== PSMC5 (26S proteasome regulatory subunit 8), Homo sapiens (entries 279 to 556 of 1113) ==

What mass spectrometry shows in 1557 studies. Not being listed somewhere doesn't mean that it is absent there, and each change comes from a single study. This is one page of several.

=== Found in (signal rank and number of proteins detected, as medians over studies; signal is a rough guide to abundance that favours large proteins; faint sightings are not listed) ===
* cortical plate; #390 of 2600 (1 study)
* SiHa cells (Homo sapiens with Human papillomavirus type 16); #480 of 3900 (1 study)
* KM12SM cells; #620 of 6700 (1 study)
* intervertebral disc (Homo sapiens with Mycobacterium tuberculosis); #280 of 1400 (1 study)
* microglia; #650 of 7200 (1 study)
* OV81.2 cells; #650 of 7200 (1 study)
* astrocytes (Homo sapiens with Severe acute respiratory syndrome coronavirus 2); #580 of 5600 (1 study)
* embryo; #270 of 1200 (1 study)
* NBL-S cells; #480 of 3900 (1 study)
* iPSC-derived midbrain dopaminergic neurons; #640 of 6800 (2 studies, 570 to 700)
* hepatic progenitor cells; #450 of 3400 (1 study)
* RC-K8 cells; #680 of 7800 (1 study)
* SCaBER cells; #570 of 5400 (1 study)
* SK-N-BE(2)-C cells; #530 of 4700 (1 study)
* SK-MEL-2 cells; #630 of 6600 (1 study)
* KARPAS-45 cells; #450 of 3400 (1 study)
* SW620 cells; #550 of 5000 (6 studies, 420 to 840)
* astrocytes (Homo sapiens with Human immunodeficiency virus 1 with Severe acute respiratory syndrome coronavirus 2); #580 of 5600 (1 study)
* N/TERT-1 keratinocytes; #650 of 6900 (1 study)
* iPSC-derived cardioids; #530 of 4600 (1 study)
* iPSC-derived cortical neurons; #580 of 5500 (2 studies, 380 to 780)
* ACH-3P cells; #400 of 2600 (1 study)
* LOUCY cells; #480 of 3600 (1 study)
* RPMI-8226 cells; #550 of 4900 (3 studies, 540 to 830)
* HT-29 cells; #670 of 7100 (6 studies, 480 to 2100)
* articular chondrocytes; #670 of 7200 (1 study)
* cortical neurons; #370 of 2200 (1 study)
* MDA-MB-435 cells; #360 of 2000 (1 study)
* RPE1 cells; #440 of 3000 (5 studies, 230 to 930)
* SD-1 cells; #600 of 5700 (1 study)
* Huh7 cells (Homo sapiens with SARS coronavirus); #640 of 6500 (1 study)
* NCI-H1975 cells; #590 of 5500 (2 studies, 530 to 640)
* midbrain organoids; #520 of 4400 (2 studies, 400 to 650)
* Calu-3 cells (Homo sapiens with Severe acute respiratory syndrome coronavirus 2); #680 of 7400 (4 studies, 220 to 970)
* SEM cells; #720 of 8100 (1 study)
* Huh7 cells; #640 of 6500 (14 studies, middle half 490 to 760)
* iPSC-derived microglia; #550 of 4800 (4 studies, 400 to 940)
* Flp-In T-REx 293 cells; #730 of 8300 (1 study)
* SW48 cells; #460 of 3400 (1 study)
* brainstem organoids; #440 of 3000 (1 study)
* EOL-1 cells; #610 of 5900 (1 study)
* Panc 10.05 cells; #600 of 5500 (1 study)
* 22Rv1 cells; #570 of 5100 (9 studies, middle half 560 to 620)
* iPSC-derived neurons; #660 of 6800 (6 studies, 480 to 1200)
* MOLM-13 cells; #560 of 4800 (4 studies, 250 to 750)
* CCRF-CEM cells; #490 of 3600 (1 study)
* U1 cells (Homo sapiens with Human immunodeficiency virus 1); #650 of 6400 (1 study)
* PeTa cells; #490 of 3700 (1 study)
* OCI cells; #430 of 2900 (1 study)
* HFF-1 cells; #560 of 4700 (4 studies, 500 to 570)
* brain microvascular endothelial cells; #570 of 4900 (5 studies, 550 to 690)
* myoblasts; #420 of 2700 (2 studies, 400 to 440)
* MFM223 and MDA-MB-231 cells; #680 of 6900 (1 study)
* UPMD2 cells; #460 of 3200 (1 study)
* RMG-1 cells; #410 of 2500 (1 study)
* memory T cells; #610 of 5500 (1 study)
* OMM2.3 cells; #470 of 3300 (1 study)
* iPSC-derived cardiomyocytes; #560 of 4600 (8 studies, middle half 370 to 780)
* pluripotent stem cell-derived neurons; #520 of 4100 (1 study)
* red blood cells; #230 of 800 (4 studies, 140 to 260)
* HPAF-II cells; #510 of 3800 (2 studies, 490 to 520)
* ovarian tumor; #700 of 7300 (3 studies, 640 to 1000)
* cholangiocytes; #710 of 7500 (1 study)
* CD4+ CAR-T cells; #590 of 5100 (1 study)
* keratinocytes; #530 of 4100 (6 studies, 360 to 690)
* hematopoietic stem cells; #480 of 3500 (1 study)
* 293T cells; #600 of 5400 (2 studies, 440 to 770)
* MV4-11 cells; #660 of 6300 (6 studies, 320 to 990)
* MDA-MB-231 cells; #530 of 4100 (40 studies, middle half 370 to 750)
* SF188 cells; #430 of 2800 (1 study)
* KG-1a cells; #640 of 6000 (1 study)
* Kasumi-1 cells; #560 of 4500 (3 studies, 340 to 810)
* myoblasts (Homo sapiens with Zika virus); #480 of 3300 (1 study)
* KM12 cells; #620 of 5500 (2 studies, 560 to 670)
* AC16 cells; #670 of 6500 (2 studies, 570 to 760)
* WPMY-1 cells; #460 of 3100 (1 study)
* right atrium; #600 of 5200 (2 studies, 570 to 630)
* SeAx cells; #490 of 3500 (1 study)
* SUP-T1 cells; #430 of 2700 (2 studies, 410 to 450)
* BT40 cells; #570 of 4600 (1 study)
* SK-N-BE(2) cells; #670 of 6600 (2 studies, 540 to 810)
* HCC1937 cells; #530 of 4100 (1 study)
* MelJuSo cells; #590 of 5000 (2 studies, 490 to 690)
* SK-N-SH cells (Homo sapiens with West Nile virus); #470 of 3200 (1 study)
* MCF7 cells; #530 of 4100 (38 studies, middle half 440 to 750)
* hepatocyte-like cells; #480 of 3300 (1 study)
* skin-derived mast cells; #530 of 4100 (1 study)
* activated CD4+ T cells; #490 of 3400 (1 study)
* trophectoderm stem cells; #460 of 3000 (1 study)
* PNT1A cells; #610 of 5300 (1 study)
* reticulocytes; #290 of 1200 (1 study)
* PC-3 and PC-3M cells; #430 of 2600 (1 study)
* PEER cells; #490 of 3400 (1 study)
* NCI-H292 cells; #380 of 2000 (1 study)
* NIH:OVCAR-3 cells; #600 of 4900 (1 study)
* bronchial epithelial cells; #520 of 3700 (3 studies, 430 to 760)
* KG-1 cells; #660 of 6000 (1 study)
* RD cells; #750 of 7700 (2 studies, 470 to 1000)
* blastocyst; #650 of 5800 (1 study)
* NCM460 cells; #310 of 1300 (1 study)
* pancreatic stellate cells; #450 of 2800 (2 studies, 320 to 580)
* SNU-387 cells; #680 of 6300 (2 studies, 630 to 720)
* iPSC-derived astrocytes; #710 of 6800 (4 studies, 540 to 2000)
* 451Lu cells; #540 of 4000 (1 study)
* QBI-293 cells; #720 of 7000 (1 study)
* fibroblasts; #650 of 5700 (6 studies, 570 to 1100)
* prostate cancer cells; #720 of 7100 (3 studies, 540 to 970)
* HMEC-1 cells; #500 of 3300 (1 study)
* Mono-Mac-6 cells; #660 of 6000 (1 study)
* SW1463 cells; #800 of 8600 (1 study)
* A1847 cells; #570 of 4400 (1 study)
* UPMM2 cells; #470 of 3000 (1 study)
* U-87 MG cells; #620 of 5200 (4 studies, 420 to 1500)
* pericytes (Homo sapiens with Severe acute respiratory syndrome coronavirus 2); #700 of 6500 (1 study)
* hepatic stellate cells; #690 of 6400 (1 study)
* kidney tubulointerstitium; #720 of 6800 (1 study)
* 293T cells (Homo sapiens with Severe acute respiratory syndrome coronavirus 2); #760 of 7600 (1 study)
* low-grade serous ovarian carcinoma cell lines; #640 of 5500 (1 study)
* OCI-AML3 cells; #570 of 4300 (3 studies, 400 to 840)
* mobilized peripheral blood CD34+ cells; #800 of 8300 (1 study)
* HEL92.1.7 cells; #670 of 5800 (1 study)
* nasal mucosa; #550 of 4000 (1 study)
* UT-7 cells; #670 of 5900 (1 study)
* SK-N-SH cells; #510 of 3300 (1 study)
* iPSC-derived macrophages; #600 of 4500 (4 studies, 480 to 920)
* LN-229 cells; #390 of 2000 (2 studies, 380 to 400)
* ML-2 cells; #680 of 5800 (1 study)
* naive T cells; #650 of 5400 (1 study)
* SIG-M5 cells; #680 of 5800 (1 study)
* retinal pigment epithelium; #760 of 7100 (1 study)
* GSC456 glioblastoma stem cells; #750 of 7000 (1 study)
* AMO-1 cells; #560 of 3900 (2 studies, 390 to 740)
* cardiac fibroblasts; #510 of 3200 (2 studies, 430 to 580)
* SK-N-SH cells (Homo sapiens with Japanese encephalitis virus); #510 of 3200 (1 study)
* HEK293A cells; #590 of 4400 (1 study)
* cytotrophoblast progenitor cells; #480 of 2900 (1 study)
* 92-1 cells; #490 of 2900 (1 study)
* Caki-2 cells; #410 of 2100 (2 studies, 390 to 440)
* NCH82 cells; #460 of 2600 (1 study)
* leukemic stem/progenitor cells; #800 of 7800 (1 study)
* SCC13 cells; #600 of 4400 (1 study)
* Caki-1 cells; #430 of 2200 (3 studies, 390 to 610)
* Caco-2 cells; #610 of 4500 (7 studies, 320 to 1100)
* dermal fibroblasts; #660 of 5300 (10 studies, middle half 580 to 960)
* Calu-3 cells; #790 of 7400 (2 studies, 730 to 840)
* PSN1 cells; #860 of 8900 (1 study)
* ventricular zone; #460 of 2600 (1 study)
* AML blasts; #700 of 5800 (2 studies, 580 to 820)
* regulatory T cells; #510 of 3100 (1 study)
* CHLA-266 cells; #480 of 2700 (1 study)
* H1299 cells; #790 of 7300 (3 studies, 400 to 960)
* sperm; #470 of 2600 (9 studies, middle half 360 to 480)
* aortic endothelial cells; #720 of 6100 (2 studies, 570 to 870)
* prostate tumor xenograft; #360 of 1500 (1 study)
* left atrium; #670 of 5300 (1 study)
* triple-negative breast cancer cells; #440 of 2300 (1 study)
* peripheral blood leukocytes; #590 of 4100 (1 study)
* conventional CD4+ T cells; #500 of 3000 (1 study)
* MEG-01 cells; #790 of 7300 (2 studies, 660 to 920)
* THP-1 cells; #620 of 4400 (19 studies, middle half 490 to 730)
* 143B cells; #620 of 4500 (1 study)
* CD8+ CAR-T cells; #740 of 6400 (1 study)
* T47D cells; #610 of 4300 (8 studies, middle half 470 to 840)
* A375R cells; #700 of 5600 (1 study)
* stem cell-derived islets; #640 of 4700 (1 study)
* cardiac endothelial cells; #860 of 8400 (1 study)
* nasal epithelium ALI culture; #620 of 4300 (1 study)
* brain endothelial cells; #870 of 8500 (1 study)
* synovial fibroblasts; #730 of 6000 (1 study)
* BE(2)-C cells; #690 of 5400 (2 studies, 420 to 960)
* brain organoids (Homo sapiens with Oropouche virus); #680 of 5200 (1 study)
* granulosa cells; #600 of 4000 (4 studies, 490 to 860)
* SUIT-2.028 cells; #390 of 1700 (1 study)
* BT-549 cells; #730 of 5900 (4 studies, 350 to 1100)
* acute myeloid leukemia cells; #620 of 4300 (1 study)
* HPB-ALL cells; #540 of 3200 (1 study)
* jejunal enteroids; #780 of 6700 (1 study)
* liver spheroids; #580 of 3700 (2 studies, 490 to 660)
* imBMEP-A cells; #560 of 3500 (1 study)
* craniopharyngioma; #570 of 3600 (1 study)
* PLB-985 cells; #730 of 5900 (1 study)
* HSC-6 cells; #540 of 3200 (1 study)
* meibomian gland carcinoma cells; #580 of 3800 (1 study)
* Hs68 cells; #320 of 1200 (1 study)
* D283 Med cells; #930 of 9600 (1 study)
* ovarian clear cell carcinoma cells; #750 of 6100 (1 study)
* LGG275 astrocytoma cells; #700 of 5300 (1 study)
* THP-1 macrophages; #600 of 4000 (10 studies, middle half 550 to 640)
* Ishikawa cells; #700 of 5400 (2 studies, 470 to 940)
* LNCaP-abl cells; #420 of 1900 (1 study)
* OE33 cells; #650 of 4600 (2 studies, 520 to 780)
* HFF-1 cells (Homo sapiens with Monkeypox virus); #530 of 3000 (1 study)
* head and neck squamous cell carcinoma tumor; #920 of 9200 (1 study)
* nasal epithelium ALI culture (Homo sapiens with Severe acute respiratory syndrome coronavirus 2); #630 of 4300 (1 study)
* MOLT-16 cells; #560 of 3400 (1 study)
* SUIT-2 cells; #460 of 2300 (2 studies, 450 to 480)
* glioblastoma; #570 of 3400 (8 studies, middle half 500 to 740)
* adipocytes; #590 of 3700 (2 studies, 280 to 900)
* SW1710 cells; #490 of 2500 (1 study)
* WI-38 cells; #490 of 2500 (1 study)
* stratum corneum; #580 of 3500 (1 study)
* umbilical vein endothelial cells; #630 of 4100 (6 studies, 360 to 670)
* CA1 region of hippocampus; #710 of 5300 (1 study)
* podocytes; #510 of 2700 (2 studies, 420 to 590)
* HaCaT cells (Homo sapiens with Human alphaherpesvirus 1); #750 of 5800 (1 study)
* MCF10A cells; #580 of 3400 (11 studies, middle half 540 to 910)
* PL-21 cells; #750 of 5700 (1 study)
* iris; #520 of 2800 (1 study)
* patient-derived glioblastoma cells; #630 of 4100 (1 study)
* H460 cells; #680 of 4800 (2 studies, 400 to 960)
* SKM-1 cells; #760 of 6000 (1 study)
* OSU-CLL cells; #290 of 840 (1 study)
* HPAC cells; #490 of 2400 (3 studies, 440 to 540)
* CD4+ T cells; #720 of 5200 (4 studies, 560 to 2200)
* skin tumor; #810 of 6500 (1 study)
* MDA-MB-436 cells; #410 of 1600 (1 study)
* peripheral blood leukemia cells; #760 of 5600 (3 studies, 740 to 840)
* RS4;11 cells; #770 of 5800 (1 study)
* testis; #630 of 3900 (2 studies, 310 to 940)
* skeletal muscle myotubes; #590 of 3400 (2 studies, 300 to 880)
* neuroblastoma cells; #530 of 2700 (2 studies, 280 to 770)
* HSMM-C3 cells; #650 of 4100 (1 study)
* BxPC-3 cells; #590 of 3300 (3 studies, 460 to 590)
* AsPC-1 cells; #640 of 4000 (3 studies, 550 to 680)
* kidney endothelial cells; #940 of 8500 (1 study)
* HEL cells; #760 of 5500 (1 study)
* pleura; #760 of 5500 (1 study)
* C-33 A cells; #380 of 1400 (1 study)
* Purkinje cells; #600 of 3400 (1 study)
* blood serum; #370 of 1300 (1 study)
* foreskin fibroblasts; #560 of 3000 (3 studies, 550 to 620)
* transplanted colon organoids; #700 of 4700 (1 study)
* prostate cancer organoids; #870 of 7100 (1 study)
* SCC-25 cells; #590 of 3300 (1 study)
* intermediate monocytes; #660 of 4100 (1 study)
* bone marrow stromal cells; #550 of 2800 (2 studies, 420 to 680)
* P12-ICHIKAWA cells; #600 of 3300 (1 study)
* intestinal organoid monolayers (Homo sapiens with microbial community); #820 of 6300 (1 study)
* CD4+CCR6+ T cells; #730 of 5000 (1 study)
* H1688 cells; #480 of 2200 (1 study)
* tumor-associated macrophages; #710 of 4700 (2 studies, 700 to 720)
* T cells; #640 of 3700 (7 studies, 390 to 900)
* HSB-2 cells; #600 of 3300 (1 study)
* liver endothelial cells; #960 of 8400 (1 study)
* SET-2 cells; #800 of 5900 (1 study)
* ES-2 cells; #720 of 4800 (1 study)
* blood outgrowth endothelial cells; #950 of 8300 (1 study)
* bone marrow reticulocytes; #440 of 1700 (1 study)
* IGROV1 cells; #750 of 5200 (1 study)
* OVCAR-8 cells; #810 of 6000 (3 studies, 540 to 1300)
* T-ALL cells; #720 of 4800 (2 studies, 490 to 960)
* cardiac microtissue; #600 of 3300 (1 study)
* peripheral blood AML blasts; #780 of 5500 (1 study)
* valve interstitial cells; #920 of 7600 (1 study)
* lung endothelial cells; #970 of 8500 (1 study)
* HL-60 cells; #720 of 4600 (6 studies, 330 to 2700)
* pancreatic neuroendocrine neoplasm; #890 of 7000 (1 study)
* alveolar type 2 epithelial cells; #540 of 2600 (1 study)
* glioblastoma tumor; #600 of 3100 (1 study)
* induced regulatory T cells; #630 of 3500 (1 study)
* induced hepatocytes; #820 of 5900 (1 study)
* 786-O cells; #460 of 1900 (2 studies, 440 to 490)
* T24 cells; #580 of 3000 (3 studies, 320 to 820)
* HBLAK cells; #530 of 2400 (1 study)
* LNCaP AI cells; #880 of 6700 (1 study)
* ALL-SIL cells; #620 of 3300 (1 study)
* vertebral bone; #200 of 360 (1 study)
* C3A cells; #630 of 3400 (1 study)
* colon goblet cells; #880 of 6800 (1 study)
* Capan-2 cells; #530 of 2400 (3 studies, 410 to 630)
* aortic smooth muscle cells; #780 of 5300 (1 study)
* stem cell-derived cardiomyocyte aggregates; #680 of 4000 (1 study)
* placental villi (Homo sapiens with Zika virus); #610 of 3200 (1 study)
* monocytes; #580 of 2900 (4 studies, 550 to 940)
* CFPAC-1 cells; #500 of 2200 (2 studies, 490 to 520)
* iPSC-derived midbrain progenitor cells; #880 of 6700 (1 study)
* mature monocyte-derived dendritic cells; #670 of 3800 (1 study)
* HGEK-16 gingival keratinocytes (Homo sapiens with Aggregatibacter actinomycetemcomitans); #620 of 3300 (1 study)